# Golgi reassembly stacking protein 2, 55kDa (gorasp2) in Danio rerio

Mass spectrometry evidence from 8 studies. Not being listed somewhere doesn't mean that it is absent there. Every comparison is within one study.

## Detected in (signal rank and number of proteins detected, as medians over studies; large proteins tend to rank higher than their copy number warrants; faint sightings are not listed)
PAC2 cells — no. 1700 of 6400 (1 study)
liver — no. 1600 of 5200 (1 study)
endothelial cells — no. 1000 of 2000 (1 study)
ventricle — no. 1700 of 5000 (1 study)
sperm — no. 1700 of 4700 (1 study)
atrium — no. 1900 of 5300 (1 study)
larval trunk — no. 2100 of 5700 (1 study)
embryo — no. 3700 of 7700 (1 study)
larva — no. 3800 of 6000 (1 study)